**Protein content of human colon organoids pooled across Wnt ligand and APC knockout conditions (rows 1–478 of 3347)**

Organoids grown from normal human colon epithelium of three donors were profiled by label-free proteomics. Lines were cultured with or without exogenous Wnt ligand, and isogenic derivatives carried CRISPR/Cas9-induced loss of APC, the tumour suppressor whose loss constitutively activates Wnt signalling and drives most colorectal cancers. This page pools all of these conditions into one ranking of what the organoids contain.

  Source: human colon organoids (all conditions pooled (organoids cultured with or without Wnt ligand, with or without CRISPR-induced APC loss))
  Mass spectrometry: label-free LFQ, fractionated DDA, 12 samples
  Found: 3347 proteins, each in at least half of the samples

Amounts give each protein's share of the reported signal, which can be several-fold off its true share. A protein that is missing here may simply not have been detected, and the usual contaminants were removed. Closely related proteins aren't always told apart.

  KRT18 Keratin, type I cytoskeletal 18 | 3.1%
  KRT8 Keratin, type II cytoskeletal 8 | 2.9%
  MYH9 Myosin-9 | 2.7%
  FLNB Filamin-B | 2.6%
  FASN Fatty acid synthase | 2.2%
  ACTG1 Actin, cytoplasmic 2 | 2.2%
  KRT19 Keratin, type I cytoskeletal 19 | 1.6%
  PLEC Plectin | 1.5%
  PKM Pyruvate kinase PKM | 1.2%
  HSP90AA1 Heat shock protein HSP 90-alpha | 1.2%
  CLTC Clathrin heavy chain 1 | 1.1%
  DYNC1H1 Cytoplasmic dynein 1 heavy chain 1 | 1.1%
  FLNA Filamin A | 1%
  EEF1A1 Elongation factor 1-alpha 1 | 1%
  ACTN4 Alpha-actinin-4 | 0.99%
  ANXA2/ANXA2P2 Annexin A2 | 0.95%
  TUBA1B Tubulin alpha-1B chain | 0.89%
  HSPA8 Heat shock cognate 71 kDa protein | 0.88%
  PRKDC DNA-dependent protein kinase catalytic subunit | 0.8%
  IQGAP1 Ras GTPase-activating-like protein IQGAP1 | 0.75%
  HSP90B1 Endoplasmin | 0.67%
  EEF2 Elongation factor 2 | 0.67%
  GAPDH Glyceraldehyde-3-phosphate dehydrogenase | 0.65%
  ENO1 Alpha-enolase | 0.62%
  AHNAK Neuroblast differentiation-associated protein AHNAK | 0.61%
  HSPD1 60 kDa heat shock protein, mitochondrial | 0.6%
  LRPPRC Leucine-rich PPR motif-containing protein, mitochondrial | 0.6%
  SPTAN1 Spectrin alpha chain, non-erythrocytic 1 | 0.57%
  TKT Transketolase | 0.56%
  HSP90AB1 Heat shock protein HSP 90-beta | 0.55%
  TUBB4B Tubulin beta-4B chain | 0.54%
  LGALS4 Galectin-4 | 0.49%
  MYH14 Myosin-14 | 0.45%
  SPTBN1 Spectrin beta chain, non-erythrocytic 1 | 0.44%
  ATP5F1B ATP synthase F(1) complex subunit beta, mitochondrial | 0.43%
  ATP5F1A ATP synthase F(1) complex subunit alpha, mitochondrial | 0.42%
  PIGR Polymeric immunoglobulin receptor | 0.4%
  HSPA5 Endoplasmic reticulum chaperone BiP | 0.37%
  GANAB Neutral alpha-glucosidase AB | 0.35%
  SLC25A5 ADP/ATP translocase 2 | 0.34%
  VIL1 Villin-1 | 0.34%
  LDHB L-lactate dehydrogenase B chain | 0.31%
  PGK1 Phosphoglycerate kinase 1 | 0.3%
  PDIA3 Protein disulfide-isomerase A3 | 0.3%
  UBA1 Ubiquitin-like modifier-activating enzyme 1 | 0.29%
  MYOF Myoferlin | 0.29%
  ALDOA Fructose-bisphosphate aldolase A | 0.28%
  PYGB Glycogen phosphorylase, brain form | 0.28%
  RPS27A Ubiquitin-ribosomal protein eS31 fusion protein | 0.28%
  VCP Transitional endoplasmic reticulum ATPase | 0.27%
  SLC12A2 Solute carrier family 12 member 2 | 0.26%
  VCL Vinculin | 0.26%
  EPRS1 Bifunctional glutamate/proline--tRNA ligase | 0.25%
  CDH17 Cadherin-17 | 0.25%
  COPA Coatomer subunit alpha | 0.25%
  NCL Nucleolin | 0.25%
  PDIA4 Protein disulfide-isomerase A4 | 0.24%
  MDH2 Malate dehydrogenase, mitochondrial | 0.24%
  MVP Major vault protein | 0.23%
  TLN1 Talin-1 | 0.23%
  HSPA1B/HSPA1A Heat shock 70 kDa protein 1B | 0.23%
  CFL1 Cofilin-1 | 0.23%
  GCN1 Stalled ribosome sensor GCN1 | 0.23%
  LDHA L-lactate dehydrogenase A chain | 0.22%
  HSPA9 Stress-70 protein, mitochondrial | 0.22%
  EPPK1 Epiplakin | 0.22%
  P4HB Protein disulfide-isomerase | 0.21%
  PRDX1 Peroxiredoxin-1 | 0.21%
  RPL6 Large ribosomal subunit protein eL6 | 0.21%
  IARS1 Isoleucine--tRNA ligase, cytoplasmic | 0.21%
  RPN1 Dolichyl-diphosphooligosaccharide--protein glycosyltransferase subunit 1 | 0.2%
  PPIA Peptidyl-prolyl cis-trans isomerase A | 0.2%
  LMNA Prelamin-A/C | 0.2%
  EIF3A Eukaryotic translation initiation factor 3 subunit A | 0.2%
  B7Z992 Gelsolin | 0.2%
  HYOU1 Hypoxia up-regulated protein 1 | 0.2%
  HNRNPK Heterogeneous nuclear ribonucleoprotein K | 0.2%
  ATP1A1 Sodium/potassium-transporting ATPase subunit alpha-1 | 0.2%
  YWHAE 14-3-3 protein epsilon | 0.19%
  B4DVJ0 Glucose-6-phosphate isomerase | 0.19%
  XRCC5 X-ray repair cross-complementing protein 5 | 0.19%
  EZR Ezrin | 0.18%
  SERPINB1 Leukocyte elastase inhibitor | 0.18%
  KRT20 Keratin, type I cytoskeletal 20 | 0.18%
  MTHFD1 C-1-tetrahydrofolate synthase, cytoplasmic | 0.18%
  PFN1 Profilin-1 | 0.17%
  HUWE1 E3 ubiquitin-protein ligase HUWE1 | 0.17%
  ITGB4 Integrin beta | 0.17%
  TPI1 Triosephosphate isomerase | 0.17%
  XRCC6 X-ray repair cross-complementing protein 6 | 0.17%
  DSP Desmoplakin | 0.17%
  DHX9 ATP-dependent RNA helicase A | 0.16%
  YWHAZ 14-3-3 protein zeta/delta | 0.16%
  VARS1 Valine--tRNA ligase | 0.16%
  CAND1 Cullin-associated NEDD8-dissociated protein 1 | 0.16%
  ALDH18A1 Delta-1-pyrroline-5-carboxylate synthase | 0.15%
  GSTP1 Glutathione S-transferase P | 0.15%
  OLFM4 Olfactomedin-4 | 0.15%
  LGALS3BP Galectin-3-binding protein | 0.15%
  RPL4 Large ribosomal subunit protein uL4 | 0.15%
  WDR1 WD repeat-containing protein 1 | 0.15%
  EIF4G1 Eukaryotic translation initiation factor 4 gamma 1 | 0.15%
  EIF4A1 Eukaryotic initiation factor 4A-I | 0.15%
  ACTN1 Alpha-actinin-1 | 0.14%
  PDCD6IP Programmed cell death 6-interacting protein | 0.14%
  ITGA6 Integrin alpha-6 | 0.14%
  SND1 Staphylococcal nuclease domain-containing protein 1 | 0.14%
  IDH2 Isocitrate dehydrogenase [NADP], mitochondrial | 0.14%
  CAD Multifunctional protein CAD | 0.14%
  CCT3 T-complex protein 1 subunit gamma | 0.14%
  VDAC1 Non-selective voltage-gated ion channel VDAC1 | 0.13%
  ACADVL Very long-chain specific acyl-CoA dehydrogenase, mitochondrial | 0.13%
  HADHA Trifunctional enzyme subunit alpha, mitochondrial | 0.13%
  ACLY ATP-citrate synthase | 0.13%
  ANXA3 Annexin A3 | 0.13%
  GPAA1 GPI-anchor transamidase component GPAA1 | 0.13%
  EPB41L2 Band 4.1-like protein 2 | 0.13%
  ACO2 Aconitate hydratase, mitochondrial | 0.13%
  RPS4X Small ribosomal subunit protein eS4, X isoform | 0.13%
  ALDH2 Aldehyde dehydrogenase, mitochondrial | 0.13%
  LGALS3 Galectin-3 | 0.13%
  AP1G2 AP-1 complex subunit gamma-like 2 | 0.12%
  LRBA Lipopolysaccharide-responsive and beige-like anchor protein | 0.12%
  SFPQ Splicing factor, proline- and glutamine-rich | 0.12%
  ATIC Bifunctional purine biosynthesis protein ATIC | 0.12%
  CAPN1 Calpain-1 catalytic subunit | 0.12%
  CCT2 T-complex protein 1 subunit beta | 0.12%
  NQO1 NAD(P)H dehydrogenase [quinone] 1 | 0.12%
  DPYSL2 Dihydropyrimidinase-related protein 2 | 0.12%
  RRBP1 Ribosome-binding protein 1 | 0.12%
  CTNNA1 Catenin alpha-1 | 0.12%
  TUFM Elongation factor Tu, mitochondrial | 0.12%
  UBR4 E3 ubiquitin-protein ligase UBR4 | 0.12%
  CANX Calnexin | 0.12%
  HSD17B4 Peroxisomal multifunctional enzyme type 2 | 0.12%
  PABPC1 Polyadenylate-binding protein 1 | 0.11%
  CALR Calreticulin | 0.11%
  PLS1 Plastin-1 | 0.11%
  RPN2 Dolichyl-diphosphooligosaccharide--protein glycosyltransferase subunit 2 | 0.11%
  CSTB Cystatin-B | 0.11%
  NME2 Nucleoside diphosphate kinase B | 0.11%
  EEF1G Elongation factor 1-gamma | 0.11%
  RPL7A Large ribosomal subunit protein eL8 | 0.11%
  ALDH1A1 Aldehyde dehydrogenase 1A1 | 0.11%
  GDI2 Rab GDP dissociation inhibitor beta | 0.11%
  RPS3 Small ribosomal subunit protein uS3 | 0.11%
  HSPE1 10 kDa heat shock protein, mitochondrial | 0.11%
  RPSA Small ribosomal subunit protein uS2 | 0.11%
  HNRNPM Heterogeneous nuclear ribonucleoprotein M | 0.11%
  AHCY Adenosylhomocysteinase | 0.11%
  CCT8 T-complex protein 1 subunit theta | 0.11%
  NPEPPS Puromycin-sensitive aminopeptidase | 0.11%
  KPNB1 Importin subunit beta-1 | 0.11%
  LARS1 Leucine--tRNA ligase, cytoplasmic | 0.1%
  HDLBP Vigilin | 0.1%
  PFKL ATP-dependent 6-phosphofructokinase, liver type | 0.1%
  IDH1 Isocitrate dehydrogenase [NADP] cytoplasmic | 0.1%
  UGGT1 UDP-glucose:glycoprotein glucosyltransferase 1 | 0.1%
  TUBB Tubulin beta chain | 0.1%
  TXN Thioredoxin | 0.1%
  RPS9 Small ribosomal subunit protein uS4 | 0.1%
  PREP Prolyl endopeptidase | 0.1%
  FAM62A | 0.099%
  SNRNP200 U5 small nuclear ribonucleoprotein 200 kDa helicase | 0.099%
  RPLP0 Large ribosomal subunit protein uL10 | 0.098%
  FABP1 Fatty acid-binding protein, liver | 0.098%
  IMMT MICOS complex subunit MIC60 | 0.097%
  ANXA1 Annexin A1 | 0.097%
  ROCK2 Rho-associated protein kinase 2 | 0.096%
  PHB2 Prohibitin-2 | 0.096%
  PARP1 Poly [ADP-ribose] polymerase 1 | 0.095%
  PRDX2 Peroxiredoxin-2 | 0.095%
  TCP1 T-complex protein 1 subunit alpha | 0.094%
  RPS2 Small ribosomal subunit protein uS5 | 0.094%
  PHB1 Prohibitin 1 | 0.093%
  VPS35 Vacuolar protein sorting-associated protein 35 | 0.092%
  DPP3 Dipeptidyl peptidase 3 | 0.091%
  ANXA5 Annexin A5 | 0.09%
  RAN GTP-binding nuclear protein Ran | 0.089%
  PTBP1 Polypyrimidine tract-binding protein 1 | 0.088%
  CSE1L Exportin-2 | 0.088%
  CAP1 Adenylyl cyclase-associated protein 1 | 0.087%
  TRAP1 Heat shock protein 75 kDa, mitochondrial | 0.086%
  GART Trifunctional purine biosynthetic protein adenosine-3 | 0.085%
  CCT6A T-complex protein 1 subunit zeta | 0.085%
  DNM2 Dynamin-2 | 0.084%
  ALDH1B1 Aldehyde dehydrogenase X, mitochondrial | 0.083%
  UPF1 Regulator of nonsense transcripts 1 | 0.082%
  RPS16 Small ribosomal subunit protein uS9 | 0.082%
  DDB1 DNA damage-binding protein 1 | 0.082%
  PGD 6-phosphogluconate dehydrogenase, decarboxylating | 0.082%
  RPL18 Large ribosomal subunit protein eL18 | 0.082%
  CCT7 T-complex protein 1 subunit eta | 0.082%
  PDIA6 Protein disulfide-isomerase A6 | 0.082%
  GOT2 Aspartate aminotransferase, mitochondrial | 0.082%
  HSPG2 Basement membrane-specific heparan sulfate proteoglycan core protein | 0.081%
  HSPA4 Heat shock 70 kDa protein 4 | 0.081%
  ITGB1 Integrin beta-1 | 0.081%
  PGAM1 Phosphoglycerate mutase 1 | 0.081%
  TPR Nucleoprotein TPR | 0.08%
  PRDX6 Peroxiredoxin-6 | 0.08%
  POTEE POTE ankyrin domain family member E | 0.08%
  CTNND1 Catenin delta-1 | 0.079%
  ASS1 Argininosuccinate synthase | 0.079%
  PRPF8 Pre-mRNA-processing-splicing factor 8 | 0.078%
  PSMD2 26S proteasome non-ATPase regulatory subunit 2 | 0.078%
  SQOR Sulfide:quinone oxidoreductase, mitochondrial | 0.078%
  KTN1 Kinectin | 0.078%
  QARS1 Glutamine--tRNA ligase | 0.078%
  NPM1 Nucleophosmin | 0.078%
  GFPT1 Glutamine--fructose-6-phosphate aminotransferase [isomerizing] 1 | 0.077%
  CTNNB1 Catenin beta-1 | 0.077%
  CCT4 T-complex protein 1 subunit delta | 0.076%
  CYFIP1 Cytoplasmic FMR1-interacting protein 1 | 0.075%
  HNRNPU Heterogeneous nuclear ribonucleoprotein U | 0.075%
  MYO1D Unconventional myosin-Id | 0.075%
  RPL7 Large ribosomal subunit protein uL30 | 0.074%
  UQCRC2 Cytochrome b-c1 complex subunit 2, mitochondrial | 0.074%
  MAP4 Microtubule-associated protein 4 | 0.073%
  RPL13 Large ribosomal subunit protein eL13 | 0.073%
  STIP1 Stress-induced-phosphoprotein 1 | 0.072%
  ILF3 Interleukin enhancer-binding factor 3 | 0.071%
  GARS1 Glycine--tRNA ligase | 0.071%
  CCT5 T-complex protein 1 subunit epsilon | 0.071%
  SF3B1 Splicing factor 3B subunit 1 | 0.07%
  SDHA Succinate dehydrogenase [ubiquinone] flavoprotein subunit, mitochondrial | 0.07%
  PPIB Peptidyl-prolyl cis-trans isomerase B | 0.07%
  RARS1 Arginine--tRNA ligase, cytoplasmic | 0.07%
  ANXA4 Annexin A4 | 0.07%
  FTH1 Ferritin heavy chain | 0.07%
  PRDX5 Peroxiredoxin-5, mitochondrial | 0.07%
  RPS3A Small ribosomal subunit protein eS1 | 0.069%
  DDX5 Probable ATP-dependent RNA helicase DDX5 | 0.068%
  KIF5B Kinesin-1 heavy chain | 0.068%
  RACK1 Small ribosomal subunit protein RACK1 | 0.068%
  MYO6 Unconventional myosin-VI | 0.068%
  AGR2 Anterior gradient protein 2 homolog | 0.067%
  RNPEP Aminopeptidase B | 0.067%
  MDH1 Malate dehydrogenase, cytoplasmic | 0.067%
  ATP2A2 Sarcoplasmic/endoplasmic reticulum calcium ATPase 2 | 0.067%
  RPL8 Large ribosomal subunit protein uL2 | 0.067%
  AARS1 Alanine--tRNA ligase, cytoplasmic | 0.066%
  COPB1 Coatomer subunit beta | 0.066%
  CLIC1 Chloride intracellular channel protein 1 | 0.066%
  COPB2 Coatomer subunit beta' | 0.066%
  VDAC2 Non-selective voltage-gated ion channel VDAC2 | 0.066%
  CS Citrate synthase, mitochondrial | 0.065%
  ANXA6 Annexin A6 | 0.065%
  VPS13C Intermembrane lipid transfer protein VPS13C | 0.065%
  KHSRP Far upstream element-binding protein 2 | 0.065%
  TRIM28 Transcription intermediary factor 1-beta | 0.064%
  APEH Acylamino-acid-releasing enzyme | 0.064%
  OGDH 2-oxoglutarate dehydrogenase complex component E1 | 0.063%
  GOLGB1 Golgin subfamily B member 1 | 0.063%
  DDX1 ATP-dependent RNA helicase DDX1 | 0.063%
  ARF1/ARF3 ADP-ribosylation factor 1 | 0.062%
  AP2B1 AP-2 complex subunit beta | 0.062%
  RPL3 Large ribosomal subunit protein uL3 | 0.062%
  RANBP2 E3 SUMO-protein ligase RanBP2 | 0.062%
  ACAA2 3-ketoacyl-CoA thiolase, mitochondrial | 0.062%
  IMPDH2 Inosine-5'-monophosphate dehydrogenase 2 | 0.061%
  SHMT2 Serine hydroxymethyltransferase, mitochondrial | 0.061%
  RPS13 Small ribosomal subunit protein uS15 | 0.061%
  AKR1C3 Aldo-keto reductase family 1 member C3 | 0.061%
  TJP2 | 0.061%
  CAT Catalase | 0.061%
  LIMA1 LIM domain and actin-binding protein 1 | 0.06%
  TARS1 Threonine--tRNA ligase 1, cytoplasmic | 0.06%
  DCTN1 Dynactin subunit 1 | 0.06%
  UGDH UDP-glucose 6-dehydrogenase | 0.06%
  NNT NAD(P) transhydrogenase, mitochondrial | 0.06%
  B4E1R7 Calpain-2 catalytic subunit | 0.06%
  POR NADPH--cytochrome P450 reductase | 0.059%
  LTA4H Leukotriene A-4 hydrolase | 0.059%
  EIF3B Eukaryotic translation initiation factor 3 subunit B | 0.059%
  NDUFS1 NADH-ubiquinone oxidoreductase 75 kDa subunit, mitochondrial | 0.058%
  IGF2R Cation-independent mannose-6-phosphate receptor | 0.058%
  PEBP1 Phosphatidylethanolamine-binding protein 1 | 0.057%
  TPP2 Tripeptidyl-peptidase 2 | 0.057%
  DDX3X/DDX3Y ATP-dependent RNA helicase DDX3X | 0.057%
  EIF5A/EIF5AL1 Eukaryotic translation initiation factor 5A-1 | 0.057%
  FARSB Phenylalanine--tRNA ligase beta subunit | 0.057%
  RPS7 Small ribosomal subunit protein eS7 | 0.056%
  XPO1 Exportin-1 | 0.055%
  ACAD9 Complex I assembly factor ACAD9, mitochondrial | 0.055%
  HNRNPA1 Heterogeneous nuclear ribonucleoprotein A1 | 0.055%
  CD44 CD44 antigen | 0.055%
  CNDP2 Cytosolic non-specific dipeptidase | 0.054%
  DHX15 ATP-dependent RNA helicase DHX15 | 0.054%
  PRDX3 Thioredoxin-dependent peroxide reductase, mitochondrial | 0.054%
  EIF5B Eukaryotic translation initiation factor 5B | 0.054%
  H1-2 Histone H1.2 | 0.054%
  RPS20 Small ribosomal subunit protein uS10 | 0.054%
  RPS8 Small ribosomal subunit protein eS8 | 0.053%
  RTN3 Reticulon-3 | 0.053%
  GMDS GDP-mannose 4,6 dehydratase | 0.053%
  PSMD1 26S proteasome non-ATPase regulatory subunit 1 | 0.053%
  TALDO1 Transaldolase | 0.053%
  DDOST Dolichyl-diphosphooligosaccharide--protein glycosyltransferase 48 kDa subunit | 0.053%
  RAB1A Ras-related protein Rab-1A | 0.053%
  RPL9 Large ribosomal subunit protein uL6 | 0.052%
  SF3B3 Splicing factor 3B subunit 3 | 0.052%
  RPL12 Large ribosomal subunit protein uL11 | 0.051%
  KRT7 Keratin, type II cytoskeletal 7 | 0.051%, found in 6 of 12
  RPL10A Large ribosomal subunit protein uL1 | 0.051%
  S100A6 Protein S100-A6 | 0.051%
  SLC25A3 Solute carrier family 25 member 3 | 0.051%
  PC Pyruvate carboxylase, mitochondrial | 0.05%
  RPS19 Small ribosomal subunit protein eS19 | 0.05%
  CLUH Clustered mitochondria homolog | 0.05%
  EEF1D Elongation factor 1-delta | 0.05%
  RNF213 E3 ubiquitin-protein ligase RNF213 | 0.05%
  PSME1 Proteasome activator complex subunit 1 | 0.05%
  ALDH1A3 Retinaldehyde dehydrogenase 3 | 0.05%, found in 10 of 12
  ANXA11 Annexin A11 | 0.049%
  HSPB1 Heat shock protein beta-1 | 0.049%
  MACF1 Microtubule actin crosslinking factor 1 | 0.049%
  PCBP1 Poly(rC)-binding protein 1 | 0.049%
  MYH10 Myosin-10 | 0.049%
  DKFZp686J1372 Epididymis luminal protein 189 | 0.048%
  IARS2 Isoleucine--tRNA ligase, mitochondrial | 0.048%
  PPP2R1A Serine/threonine-protein phosphatase 2A 65 kDa regulatory subunit A alpha isoform | 0.048%
  MYL6 Myosin light polypeptide 6 | 0.048%
  CCAR2 Cell cycle and apoptosis regulator protein 2 | 0.048%
  HMGB1 High mobility group protein B1 | 0.048%
  HADHB Trifunctional enzyme subunit beta, mitochondrial | 0.048%
  LSS Lanosterol synthase | 0.048%
  SEPTIN9 Septin-9 | 0.047%
  UQCRC1 Cytochrome b-c1 complex subunit 1, mitochondrial | 0.047%
  RPS18 Small ribosomal subunit protein uS13 | 0.047%
  CKAP4 Cytoskeleton-associated protein 4 | 0.047%
  MCM7 DNA replication licensing factor MCM7 | 0.047%
  PRKCSH Glucosidase 2 subunit beta | 0.047%
  ETFB Electron transfer flavoprotein subunit beta | 0.046%
  PFKP ATP-dependent 6-phosphofructokinase, platelet type | 0.046%
  COPG1 Coatomer subunit gamma-1 | 0.046%
  AP3B1 AP-3 complex subunit beta-1 | 0.046%
  KARS1 Lysine--tRNA ligase | 0.046%
  PAICS Bifunctional phosphoribosylaminoimidazole carboxylase/phosphoribosylaminoimidazole succinocarboxamide synthetase | 0.046%
  USP9X Ubiquitin carboxyl-terminal hydrolase 9X | 0.046%
  RPL23A Large ribosomal subunit protein uL23 | 0.046%
  TTLL12 Tubulin--tyrosine ligase-like protein 12 | 0.045%
  RPS6KA1 Ribosomal protein S6 kinase alpha-1 | 0.045%
  PARP4 Protein mono-ADP-ribosyltransferase PARP4 | 0.045%
  RPL14 Large ribosomal subunit protein eL14 | 0.045%
  HSPH1 Heat shock protein 105 kDa | 0.044%
  DIAPH1 Protein diaphanous homolog 1 | 0.044%
  USP7 Ubiquitin carboxyl-terminal hydrolase 7 | 0.044%
  FAM120A Constitutive coactivator of PPAR-gamma-like protein 1 | 0.044%
  RAB11B/RAB11A Ras-related protein Rab-11B | 0.044%
  CBR1 Carbonyl reductase [NADPH] 1 | 0.043%
  ACO1 Cytoplasmic aconitate hydratase | 0.043%
  B4DM05 cDNA FLJ51241, highly similar to Nidogen-1 | 0.043%
  NOMO1 BOS complex subunit NOMO1 | 0.043%
  PARK7 Parkinson disease protein 7 | 0.043%
  PPL Periplakin | 0.043%
  ACTC1/ACTA2/ACTA1/… Actin, alpha cardiac muscle 1 | 0.043%
  PA2G4 Proliferation-associated protein 2G4 | 0.043%
  SYNCRIP Heterogeneous nuclear ribonucleoprotein Q | 0.043%
  NIBAN2 Protein Niban 2 | 0.043%
  PHGDH D-3-phosphoglycerate dehydrogenase | 0.043%
  ETFA Electron transfer flavoprotein subunit alpha, mitochondrial | 0.043%
  TFRC Transferrin receptor protein 1 | 0.043%
  SLC3A2 Amino acid transporter heavy chain SLC3A2 | 0.043%
  CTSD Cathepsin D | 0.042%
  ACACA Acetyl-CoA carboxylase 1 | 0.042%
  IPO7 Importin-7 | 0.042%
  IPO5 Importin-5 | 0.042%
  ATP5PO ATP synthase peripheral stalk subunit OSCP, mitochondrial | 0.042%
  LAMA5 Laminin subunit alpha-5 | 0.042%
  RPL15 Large ribosomal subunit protein eL15 | 0.042%
  SORD Sorbitol dehydrogenase | 0.042%
  MARS1 Methionine--tRNA ligase, cytoplasmic | 0.041%
  PCBP2 Poly(rC)-binding protein 2 | 0.041%
  ABCC3 ATP-binding cassette sub-family C member 3 | 0.041%
  NARS1 Asparagine--tRNA ligase, cytoplasmic | 0.041%
  EML4 Echinoderm microtubule-associated protein-like 4 | 0.041%
  FLII Protein flightless-1 homolog | 0.041%
  ATP6V1A V-type proton ATPase catalytic subunit A | 0.041%
  DARS1 Aspartate--tRNA ligase, cytoplasmic | 0.04%
  CKAP5 Cytoskeleton-associated protein 5 | 0.04%
  RPL5 Large ribosomal subunit protein uL18 | 0.04%
  DDX17 Probable ATP-dependent RNA helicase DDX17 | 0.04%
  SLC25A13 Electrogenic aspartate/glutamate antiporter SLC25A13, mitochondrial | 0.039%
  PFKM ATP-dependent 6-phosphofructokinase, muscle type | 0.039%
  HNRNPA2B1 Heterogeneous nuclear ribonucleoproteins A2/B1 | 0.039%
  RPL17 Large ribosomal subunit protein uL22 | 0.039%
  PPA1 Inorganic pyrophosphatase | 0.039%
  PFAS Phosphoribosylformylglycinamidine synthase | 0.038%
  TAGLN2 Transgelin-2 | 0.038%
  AIFM1 Apoptosis-inducing factor 1, mitochondrial | 0.038%
  ECH1 Delta(3,5)-Delta(2,4)-dienoyl-CoA isomerase, mitochondrial | 0.038%
  CASK Peripheral plasma membrane protein CASK | 0.038%
  CNOT1 CCR4-NOT transcription complex subunit 1 | 0.038%
  MCM3 DNA replication licensing factor MCM3 | 0.037%
  RPL18A Large ribosomal subunit protein eL20 | 0.037%
  ECPAS Proteasome adapter and scaffold protein ECM29 | 0.037%
  SERPINB5 Serpin B5 | 0.037%
  RPL27 Large ribosomal subunit protein eL27 | 0.037%
  RUVBL1 RuvB-like 1 | 0.037%
  GOT1 Aspartate aminotransferase, cytoplasmic | 0.037%
  TST Thiosulfate sulfurtransferase | 0.037%
  LMNB1 Lamin-B1 | 0.037%
  MCM6 DNA replication licensing factor MCM6 | 0.037%
  MCM2 DNA replication licensing factor MCM2 | 0.037%
  SERPINB6 Serpin B6 | 0.037%
  CYB5B Cytochrome b5 type B | 0.037%
  CYCS Cytochrome c | 0.036%
  RPL11 Large ribosomal subunit protein uL5 | 0.036%
  NSF Vesicle-fusing ATPase | 0.036%
  G6PD Glucose-6-phosphate 1-dehydrogenase | 0.036%
  HNRNPH1 Heterogeneous nuclear ribonucleoprotein H | 0.036%
  NUP205 Nuclear pore complex protein Nup205 | 0.036%
  PSMA1 Proteasome subunit alpha type-1 | 0.036%
  GMPS GMP synthase [glutamine-hydrolyzing] | 0.036%
  EIF3L Eukaryotic translation initiation factor 3 subunit L | 0.036%
  YWHAB 14-3-3 protein beta/alpha | 0.036%
  FH Fumarate hydratase, mitochondrial | 0.035%
  HK1 Hexokinase-1 | 0.035%
  CAPZA2 F-actin-capping protein subunit alpha-2 | 0.035%
  RAD50 DNA repair protein RAD50 | 0.035%
  JUP Junction plakoglobin | 0.035%
  INF2 Inverted formin-2 | 0.035%
  GSTO1 Glutathione S-transferase omega-1 | 0.035%
  HADH Hydroxyacyl-coenzyme A dehydrogenase, mitochondrial | 0.035%
  GLG1 Golgi apparatus protein 1 | 0.034%
  RPS14 Small ribosomal subunit protein uS11 | 0.034%
  MCM4 DNA replication licensing factor MCM4 | 0.034%
  RPL35 Large ribosomal subunit protein uL29 | 0.034%
  ITGA3 Integrin alpha-3 | 0.034%
  RPS25 Small ribosomal subunit protein eS25 | 0.034%
  PSMD11 26S proteasome non-ATPase regulatory subunit 11 | 0.034%
  CDH1 Cadherin-1 | 0.034%
  RPS10 Small ribosomal subunit protein eS10 | 0.034%
  NUP155 Nuclear pore complex protein Nup155 | 0.033%
  USO1 General vesicular transport factor p115 | 0.033%
  FUBP1 Far upstream element-binding protein 1 | 0.033%
  NASP Nuclear autoantigenic sperm protein | 0.033%
  ALDH7A1 Alpha-aminoadipic semialdehyde dehydrogenase | 0.033%
  EIF3C/EIF3CL Eukaryotic translation initiation factor 3 subunit C | 0.033%
  ECHS1 Enoyl-CoA hydratase, mitochondrial | 0.033%
  ATP5F1C ATP synthase F(1) complex subunit gamma, mitochondrial | 0.033%
  ITGA2 Integrin alpha-2 | 0.033%
  DDX46 Probable ATP-dependent RNA helicase DDX46 | 0.033%
  DLAT Dihydrolipoyllysine-residue acetyltransferase component of pyruvate dehydrogenase complex, mitochondrial | 0.033%
  B4DH07 Presequence protease, mitochondrial | 0.033%
  OAT Ornithine aminotransferase, mitochondrial | 0.033%
  DLD Dihydrolipoyl dehydrogenase, mitochondrial | 0.033%
  RPL13A Large ribosomal subunit protein uL13 | 0.033%
  RAB7A Ras-related protein Rab-7a | 0.032%
  HSD17B12 Very-long-chain 3-oxoacyl-CoA reductase | 0.032%
  ARHGDIA Rho GDP-dissociation inhibitor 1 | 0.032%
  ARPC2 Actin-related protein 2/3 complex subunit 2 | 0.032%
  GPD2 Glycerol-3-phosphate dehydrogenase, mitochondrial | 0.032%
  MCM5 DNA replication licensing factor MCM5 | 0.032%
  SRRM2 Serine/arginine repetitive matrix protein 2 | 0.032%
  MATR3 Matrin-3 | 0.032%
  TRIM25 E3 ubiquitin/ISG15 ligase TRIM25 | 0.032%
  SCRIB Protein scribble homolog | 0.032%
  GTF2I General transcription factor II-I | 0.032%
  MYBBP1A Myb-binding protein 1A | 0.031%
  GSR Glutathione reductase, mitochondrial | 0.031%
  RUVBL2 RuvB-like 2 | 0.031%
  SFN 14-3-3 protein sigma | 0.031%
  PSMA6 Proteasome subunit alpha type-6 | 0.031%
  AK2 Adenylate kinase 2, mitochondrial | 0.031%
  MYO1C Unconventional myosin-Ic | 0.031%
  ACAT2 Acetyl-CoA acetyltransferase, cytosolic | 0.031%
  LONP1 Lon protease homolog, mitochondrial | 0.031%
  PSMA7 Proteasome subunit alpha type-7 | 0.031%
  KIF13B Kinesin-like protein KIF13B | 0.031%
  EEA1 Early endosome antigen 1 | 0.031%
  ALDH3A2 Aldehyde dehydrogenase family 3 member A2 | 0.031%
  YARS1 Tyrosine--tRNA ligase, cytoplasmic | 0.03%
  ATP1B1 Sodium/potassium-transporting ATPase subunit beta-1 | 0.03%
  ITGAV Integrin alpha-V | 0.03%
  HNRNPR Heterogeneous nuclear ribonucleoprotein R | 0.03%
  IRF6 Interferon regulatory factor 6 | 0.03%, found in 9 of 12

The top of the list is epithelial, led by keratins 8, 18 and 19, with intestinal markers such as villin-1, galectin-4 and the polymeric immunoglobulin receptor also ranking highly. Abundant cytoskeletal, glycolytic and chaperone proteins fill most of the remaining top positions, and fatty acid synthase is notably prominent. Because the ranking mixes normal and APC-deficient organoids grown with and without ligand, it describes colon organoid epithelium in general rather than any single state. Values are each protein's share of the total measured intensity, not absolute amounts, and the 12 replicates derive from only three donors.